Title: Fhl4, Four and a half LIM domains 4 in Mus musculus

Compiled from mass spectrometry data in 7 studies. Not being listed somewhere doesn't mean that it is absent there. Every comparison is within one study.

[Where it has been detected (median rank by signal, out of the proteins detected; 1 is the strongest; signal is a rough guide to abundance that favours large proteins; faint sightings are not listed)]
* sperm	no. 190 of 4200 (3 studies, 130 to 280)
* testis	no. 950 of 4400 (3 studies, 550 to 2300)
* left atrium	no. 2500 of 5500 (1 study)
* right ventricle	no. 2400 of 5100 (1 study)
* right atrium	no. 2700 of 5500 (1 study)
* left ventricle	no. 3200 of 4900 (1 study)